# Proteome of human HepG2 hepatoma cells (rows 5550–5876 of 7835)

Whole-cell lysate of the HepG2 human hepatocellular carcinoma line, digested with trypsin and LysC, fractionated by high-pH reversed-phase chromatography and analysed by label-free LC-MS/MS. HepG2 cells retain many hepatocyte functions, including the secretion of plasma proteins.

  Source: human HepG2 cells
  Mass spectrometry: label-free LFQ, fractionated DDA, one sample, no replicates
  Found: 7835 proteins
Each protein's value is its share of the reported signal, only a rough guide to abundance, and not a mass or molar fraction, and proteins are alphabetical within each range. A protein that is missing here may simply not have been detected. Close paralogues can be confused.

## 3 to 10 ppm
symbol	accession
A8K818	A8K818
ABHD4	Q8TB40
ABHD5	Q8WTS1
ABR	Q12979
ACBD6	Q9BR61
ADA	P00813
ADGRL2	O95490
AFG1L	Q8WV93
AGO1	Q9UL18
AKTIP	Q9H8T0
ALG12	Q9BV10
ALKBH2	Q6NS38
ALKBH7	Q9BT30
AMBRA1	Q9C0C7
ANAPC10	Q9UM13
ANKRD20A12P	Q8NF67
ANKRD46	Q86W74
ANKRD52	Q8NB46
ANTXR1	Q9H6X2
AP4B1	Q9Y6B7
APOBEC3C	Q9NRW3
ARFRP1	Q13795
ARL15	Q9NXU5
ARL6IP6	Q8N6S5
ASAP3	Q8TDY4
ATG101	Q9BSB4
ATG2B	Q96BY7
ATP7A	Q04656
ATRIP	Q8WXE1
B4DMQ4	B4DMQ4
B4DQZ7	B4DQZ7
B4E3Q9	B4E3Q9
B7Z4U9	B7Z4U9
B8XCX8	B8XCX8
BACH1	O14867
BCL2L2	Q92843
BCR	P11274
BLTP3B	A0JNW5
BOLA1	Q9Y3E2
BRAP	Q7Z569
BRF1	Q92994
C10orf12	A0PJI9
C15orf40	Q8WUR7
CASKIN2	Q8WXE0
CCDC91	Q7Z6B0
CD58	P19256
CD9	P21926
CEP85	Q6P2H3
CETN3	O15182
CFAP298	P57076
CIP2A	Q8TCG1
CIR1	Q86X95
CMTM6	Q9NX76
COA1	Q9GZY4
COMMD3	Q9UBI1
COMMD4	Q9H0A8
COMMD6	Q7Z4G1
CPEB4	Q17RY0
CRADD	P78560
CRIPT	Q9P021
CTNNAL1	Q9UBT7
CWF19L2	Q2TBE0
CYP4F3	Q08477
D7PBN3	D7PBN3
DDHD1	Q8NEL9
DHRSX	Q8N5I4
DHX35	Q9H5Z1
DHX40	Q8IX18
DIS3L	Q8TF46
DLK1	P80370
DNAJC25	Q9H1X3
DNTTIP1	Q9H147
DPYD	Q12882
DXO	O77932
EIF4EBP2	Q13542
ELL2	O00472
ELP4	Q96EB1
ELP5	Q8TE02
EMC6	Q9BV81
ENDOG	Q14249
ENTPD2	Q9Y5L3
ERI1	Q8IV48
ERICH1	Q86X53
EVI5	O60447
F8A1	P23610
FADS2	O95864
FAIM	Q9NVQ4
FAM185A	Q8N0U4
FBXO21	O94952
FCSK	Q8N0W3
FEZ2	Q9UHY8
FIG4	Q92562
FKRP	Q9H9S5
FLYWCH1	Q4VC44
FRMD8	Q9BZ67
FST	P19883
FUNDC2	Q9BWH2
GAB1	Q13480
GAS8	O95995
GDAP2	Q9NXN4
GEMIN7	Q9H840
GEMIN8	Q9NWZ8
GIGYF1	O75420
GJB1	P08034
GLTP	Q9NZD2
GNA12	Q03113
GNPDA2	Q8TDQ7
GON7	Q9BXV9
GPAT4	Q86UL3
GRTP1	Q5TC63
GTF2A2	P52657
GTF2H4	Q92759
GTF3C6	Q969F1
GTPBP8	Q8N3Z3
HIC2	Q96JB3
HOMER1	Q86YM7
IFNGR1	P15260
INO80C	Q6PI98
INO80E	Q8NBZ0
INPP5K	Q9BT40
INTS12	Q96CB8
IRF2	P14316
ITGB2	D3DSM0
ITM2C	Q9NQX7
JUND	P17535
KCTD14	Q9BQ13
KDM5C	P41229
KIF13A	Q9H1H9
KLHDC2	Q9Y2U9
KMT2B	Q9UMN6
KRT16	P08779
L3MBTL2	Q969R5
LHFPL2	Q6ZUX7
LHPP	Q9H008
LPIN3	Q9BQK8
LRRC7	Q96NW7
LZTS2	Q9BRK4
MAD2L1BP	Q15013
MANEA	Q5SRI9
MAPK8IP3	Q9UPT6
MARF1	Q9Y4F3
MCRS1	Q96EZ8
MEA1	A0A2R8Y7W8
MED11	Q9P086
MED19	A0JLT2
MED21	Q13503
MED22	Q15528
MED4	Q9NPJ6
METTL26	Q96S19
METTL2B	Q6P1Q9
MPP1	Q00013
MSRA	Q9UJ68
MSTO1	Q9BUK6
MTFMT	Q96DP5
MTMR1	Q13613
MTMR2	Q13614
MTMR6	Q9Y217
MTR	Q99707
MUL1	Q969V5
MVB12B	Q9H7P6
NAA38	Q9BRA0
NAB2	Q15742
NAGS	Q8N159
NBR1	Q14596
NCAPD3	P42695
NCOA2	Q15596
NCOA3	Q9Y6Q9
NCOR2	Q9Y618
NEDD9	Q14511
NEURL4	Q96JN8
NF2	P35240
NFKBIA	P25963
NGLY1	Q96IV0
NIPA1	Q7RTP0
NKAPD1	Q6ZUT1
NMRAL1	Q9HBL8
NMT2	O60551
NOL3	O60936
NR2F1	P10589
NTHL1	P78549
NUDT16	Q96DE0
NUFIP1	Q9UHK0
OMA1	Q96E52
ORC1	Q13415
OSBPL2	Q9H1P3
OTUD7B	Q6GQQ9
PACSIN1	Q9BY11
PANK1	Q8TE04
PDE6D	O43924
PDGFRB	P09619
PEX16	Q9Y5Y5
PHRF1	Q9P1Y6
PHYKPL	Q8IUZ5
PI4K2B	Q8TCG2
PIAS1	O75925
PIGG	Q5H8A4
PIK3CA	P42336
PLGRKT	Q9HBL7
PLP2	Q04941
PLXNA2	O75051
PMM1	Q92871
PMS2	P54278
PNPLA4	P41247
POLA1	P09884
POLE	Q07864
POLR3H	Q9Y535
PPIC	P45877
PPP1R16A	Q96I34
PPP3CB	P16298
PRKCZ	Q05513
PSMB9	P28065
PTEN	P60484
PUS3	Q9BZE2
PWWP2A	Q96N64
Q59FK2	Q59FK2
Q5IBP5	Q5IBP5
RAB11A	P62491
RAB22A	Q9UL26
RAD54L2	Q9Y4B4
RALGPS2	Q86X27
RAP1GAP	P47736
RASA2	Q15283
RASSF10	A6NK89
RBKS	Q9H477
RBL2	Q08999
RBMXL1	Q96E39
RFX5	P48382
RGPD5	Q99666
RILPL1	Q5EBL4
RNF121	Q9H920
RNF170	Q96K19
RNF25	Q96BH1
RNF5	Q99942
RNPC3	Q96LT9
RPAP2	Q8IXW5
RPP21	Q9H633
SECISBP2	Q96T21
SELENOF	O60613
SEPSECS	Q9HD40
SETX	Q7Z333
SH3BP5L	Q7L8J4
SHFL	Q9NUL5
SHROOM2	Q13796
SIRT2	Q8IXJ6
SLC1A2	P43004
SLC25A25	Q6KCM7
SLC25A32	Q9H2D1
SLC39A11	Q8N1S5
SLC6A6	P31641
SLC7A6	Q92536
SLC9A1	P19634
SMYD2	Q9NRG4
SMYD3	Q9H7B4
SNF8	Q96H20
SNX33	Q8WV41
SPAG1	A0A024R9D8
SPPL2A	Q8TCT8
SPRY1	O43609
STX2	P32856
STXBP5	Q5T5C0
SUMF1	Q8NBK3
SYF2	O95926
TAB3	Q8N5C8
TAF10	Q12962
TAF5L	O75529
TANGO6	Q9C0B7
TAX1BP1	Q86VP1
TBC1D20	Q96BZ9
TBP/TBPL2	P20226
THAP11	Q96EK4
THAP12	O43422
TIMM10B	Q9Y5J6
TIMP3	P35625
TMCC1	O94876
TMCC3	Q9ULS5
TMEM126B	Q8IUX1
TMEM14C	Q9P0S9
TMEM50A	O95807
TMEM65	Q6PI78
TOP3B	O95985
TRAF6	Q9Y4K3
TRIM44	Q96DX7
TRIM65	Q6PJ69
TRPC4AP	Q8TEL6
TSEN15	Q8WW01
TSEN2	Q8NCE0
TSEN34	Q9BSV6
TSEN54	Q7Z6J9
TSPAN9	O75954
TTYH3	Q9C0H2
TUBB4A	P04350
TYW1	Q9NV66
UACA	Q9BZF9
UBAC1	Q9BSL1
UBTD2	Q8WUN7
UEVLD	Q8IX04
UQCC6	Q69YU5
USF1	P22415
USP13	Q92995
USP30	Q70CQ3
USP32	Q8NFA0
VEZT	Q9HBM0
VMA21	Q3ZAQ7
WBP4	O75554
WDCP	Q9H6R7
WDR13	Q06DW9
WIPI2	Q9Y4P8
WWOX	Q9NZC7
WWTR1	Q9GZV5
XPA	P23025
YBEY	P58557
ZBTB2	Q8N680
ZC3H8	Q8N5P1
ZCCHC10	Q8TBK6
ZKSCAN8	Q15776
ZNF131	P52739
ZNF281	Q9Y2X9
ZNF330	Q9Y3S2
ZNF362	Q5T0B9
ZNF444	Q8N0Y2
ZNF592	Q92610
ZNF668	Q96K58
ZNF689	Q96CS4
ZNF800	Q2TB10
ZNF836	Q6ZNA1
ZNHIT2	Q9UHR6
ZWILCH	Q9H900